**Serum extracellular vesicle proteome of mice 6 h after tibia surgery compared with saline controls**

Adult male C57BL/6 mice underwent orthopedic surgery on the tibia, a model of surgical trauma known to produce brain changes and cognitive impairment in mice. Controls received saline. Extracellular vesicles were isolated from serum collected by heart puncture 6 h after surgery, and their proteins were compared by isobaric-tag mass spectrometry.

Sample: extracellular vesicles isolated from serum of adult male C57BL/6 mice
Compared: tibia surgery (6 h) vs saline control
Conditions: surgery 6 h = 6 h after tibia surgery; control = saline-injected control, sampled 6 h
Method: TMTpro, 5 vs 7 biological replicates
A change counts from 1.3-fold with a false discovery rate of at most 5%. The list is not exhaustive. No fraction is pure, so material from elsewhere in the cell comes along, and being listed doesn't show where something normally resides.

Of 271 proteins compared, 1 was higher and 1 lower in “surgery 6 h” than in “control”.

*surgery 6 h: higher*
Pygm Glycogen phosphorylase, muscle form	3.1x

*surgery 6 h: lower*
Orm1 Alpha-1-acid glycoprotein 1	2.7x

Few proteins pass the test this early. The rise in muscle glycogen phosphorylase fits release of material from muscle injured during the operation.